**Homo sapiens ABCC8, ATP-binding cassette sub-family C member 8**

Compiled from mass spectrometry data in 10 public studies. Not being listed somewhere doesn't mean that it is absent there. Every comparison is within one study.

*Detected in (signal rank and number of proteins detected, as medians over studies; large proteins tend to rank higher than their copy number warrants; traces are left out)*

  pancreatic islets: rank 1500 of 6900 (1 study)
  HepaRG cells: rank 1600 of 2400 (1 study)
  A1847 cells: rank 2400 of 4400 (1 study)
  prefrontal cortex: rank 3400 of 8500 (1 study)
  white matter: rank 3600 of 6900 (1 study)
  pancreas: rank 3500 of 6200 (1 study)
  DLD-1 cells: rank 3100 of 4600 (1 study)
  TT cells: rank 4300 of 8100 (1 study)
  COR-L24 cells: rank 5100 of 8500 (1 study)
  D283 Med cells: rank 6400 of 9600 (1 study)

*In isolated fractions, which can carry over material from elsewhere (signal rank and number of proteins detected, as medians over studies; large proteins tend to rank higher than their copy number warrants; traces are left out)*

  brain white matter, myelin: rank 960 of 4600 (1 study)

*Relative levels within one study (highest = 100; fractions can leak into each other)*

  TT cells 100, COR-L24 cells 64, SU.86.86 cells 25

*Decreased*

  dBET6-resistant vs parental — human A1847 ovarian cancer cells — 4.3x (n=4)
  thalidomide-degrader-resistant vs parental — human A1847 ovarian cancer cells — 3.7x (n=4)

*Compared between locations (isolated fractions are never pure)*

  islets vs exocrine tissue, non-pregnant — Homo sapiens — 7.6x higher (n=6)